# Arabidopsis thaliana TIC55, Protein TIC 55, chloroplastic

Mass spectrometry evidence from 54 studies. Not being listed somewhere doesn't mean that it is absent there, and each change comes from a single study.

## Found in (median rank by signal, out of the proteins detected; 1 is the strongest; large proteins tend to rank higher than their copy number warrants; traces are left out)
• rosette [no. 570 of 3800 (3 studies, 540 to 600)]
• shoot [no. 630 of 4400 (5 studies, 340 to 1100)]
• seed [no. 1000 of 7800 (1 study)]
• whole plant [no. 970 of 4600 (5 studies, 580 to 4600)]
• leaf [no. 730 of 2600 (14 studies, middle half 560 to 1200)]
• seedling [no. 930 of 3800 (15 studies, middle half 700 to 1300)]
• seedling (Arabidopsis thaliana with Actinacidiphila cocklensis) [no. 760 of 2400 (1 study)]
• seedling (Arabidopsis thaliana with Actinacidiphila bryophytorum) [no. 780 of 2400 (1 study)]
• leaf epidermis [no. 1100 of 3700 (1 study)]
• leaf epidermis (Arabidopsis thaliana with Fusarium graminearum) [no. 1200 of 3600 (1 study)]
• root [no. 4000 of 7600 (3 studies, 3800 to 4400)]
• cell suspension culture [no. 3200 of 4800 (1 study)]

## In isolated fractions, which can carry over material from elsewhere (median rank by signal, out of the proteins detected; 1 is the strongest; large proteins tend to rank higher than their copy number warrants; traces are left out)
• leaf, thylakoid BN-PAGE band 1 [no. 41 of 460 (1 study)]
• leaf, Golgi apparatus [no. 63 of 730 (1 study)]
• leaf, thylakoid BN-PAGE band 2 [no. 69 of 440 (1 study)]
• seed, polysomes [no. 430 of 5300 (1 study)]
• chloroplasts [no. 360 of 3700 (1 study)]
• shoot, thylakoids [no. 400 of 2600 (1 study)]
• leaf, membranes [no. 380 of 2000 (2 studies, 110 to 650)]
• leaf, thylakoid membranes [no. 490 of 2000 (1 study)]
• seed, monosomes [no. 900 of 6300 (1 study)]

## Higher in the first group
• Cvi-0 vs Col-0, imbibed seeds, monosomal fraction, in seeds of Arabidopsis thaliana accession Cvi-0 vs seeds of Arabidopsis thaliana accession Col-0: 2.3x (n=3)
• Cvi-0 vs Col-0, imbibed seeds, polysomal fraction, in seeds of Arabidopsis thaliana accession Cvi-0 vs seeds of Arabidopsis thaliana accession Col-0: 2.5x (n=3)
• 24 h white light vs 0 h (etiolated), in whole seedlings of Arabidopsis thaliana Col-0 grown 3 days in the dark: 4.3x (n=3)
• 48 h white light vs 0 h (etiolated), in whole seedlings of Arabidopsis thaliana Col-0 grown 3 days in the dark: 6.7x (n=3)
• 72 h white light vs 0 h (etiolated), in whole seedlings of Arabidopsis thaliana Col-0 grown 3 days in the dark: 5.8x (n=3)
• 96 h white light vs 0 h (etiolated), in whole seedlings of Arabidopsis thaliana Col-0 grown 3 days in the dark: 8x (n=3)
• light-grown vs dark-grown, in Arabidopsis thaliana cell suspension cultures: 4.2x (n=4)

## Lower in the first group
• 10 mM KNO3 vs 1 mM KNO3, in anac mutant, in roots of 11-day-old Arabidopsis thaliana seedlings: 2x (n=3)
• gun1-101 clpc1 double mutant (20 days) vs wild type (11 days), in seedlings of Arabidopsis thaliana Col-0: 2.2x (n=3)
• lincomycin vs untreated, in Col-0, in 6-day-old Arabidopsis thaliana Col-0 seedlings: 3.6x (n=3)
• lincomycin vs untreated, in gun1-102 mutant, in 6-day-old Arabidopsis thaliana gun1-102 mutant seedlings: 4.4x (n=3)
• nitrogen starvation vs control with nitrogen, in Arabidopsis thaliana Col-0 plants: 2.7x (n=4)
• carbon starvation vs control with carbon, in atg5 knockout, in Arabidopsis thaliana plants: 2.8x (n=4)
• carbon starvation vs control with carbon, in atg8 nine-gene mutant, in Arabidopsis thaliana plants: 1.8x (n=4)

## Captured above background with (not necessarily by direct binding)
• GAPCP1-GFP pull-down vs GFP alone, in anti-GFP pull-downs of granule-enriched lysate from Arabidopsis thaliana seedlings grown in liquid culture at room temperature: quantified only in GAPCP1-GFP (n=4)